## TAT (Tyrosine aminotransferase) in Homo sapiens [P17735]

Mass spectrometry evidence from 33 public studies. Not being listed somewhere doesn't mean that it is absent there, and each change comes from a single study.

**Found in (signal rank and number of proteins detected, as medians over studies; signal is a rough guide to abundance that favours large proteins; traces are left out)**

• liver spheroids: rank 890 of 3700 (2 studies, 820 to 960)
• liver: rank 1400 of 4800 (17 studies, middle half 1100 to 2000)
• hepatocytes: rank 1400 of 4100 (7 studies, 770 to 2200)
• hepatocyte spheroids: rank 1600 of 3200 (3 studies, 1600 to 1900)
• primary hepatocytes: rank 2200 of 4900 (3 studies, 930 to 2400)
• metastatic pancreatic ductal adenocarcinoma tumor: rank 4600 of 7000 (1 study)

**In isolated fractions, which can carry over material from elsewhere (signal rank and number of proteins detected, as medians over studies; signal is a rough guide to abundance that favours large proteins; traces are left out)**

• liver, low-speed pellet: rank 810 of 3600 (1 study)

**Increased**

• serum-free substitute vs fetal bovine serum at seeding, 2 weeks culture [3D spheroids of primary human hepatocytes]: 1.6× (n=4)
• oleic and palmitic acid (7 days) vs no fatty acids [3D spheroids of human HepG2/C3A hepatocyte cells grown in rotary bioreactors for 21 days]: 1.9× (n=3)
• reconditioning with whole blood vs decellularized [tissue-engineered human veins]: 6.7× (n=15)

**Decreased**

• two weeks vs one week in culture, untreated [3D spheroids of primary human hepatocytes]: 2.6× (n=3)
• hepatocellular carcinoma tumor vs adjacent non-tumor tissue [liver tissue from patients with hepatocellular carcinoma]: 2.9× (n=124)
• hepatocellular carcinoma tumor vs matched adjacent non-tumor tissue [liver tissue of hepatocellular carcinoma patients]: 4.4× (n=8)
• hepatocellular carcinoma tumor vs adjacent non-tumorous liver [immune cell-depleted cell pellets (tumor, hepatocyte and stromal cells) from liver tissue of patients with hepatocellular carcinoma]: 4.4× (n=29)
• large cell carcinoma vs adenocarcinoma [early-stage non-small cell lung cancer tumours]: 1.4× (n=22)
• diclofenac (6 h) vs untreated [primary human hepatocytes in culture]: 2.9× (n=3)
• interleukin-6 plus diclofenac vs interleukin-6 alone (6 h) [primary human hepatocytes in culture]: 2.1× (n=3)

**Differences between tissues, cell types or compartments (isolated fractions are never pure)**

• hepatic stellate cells vs hepatocytes [Homo sapiens]: quantified only in Hepatocytes (n=3)
• liver sinusoidal endothelial cells vs hepatocytes [Homo sapiens]: quantified only in Hepatocytes (n=3)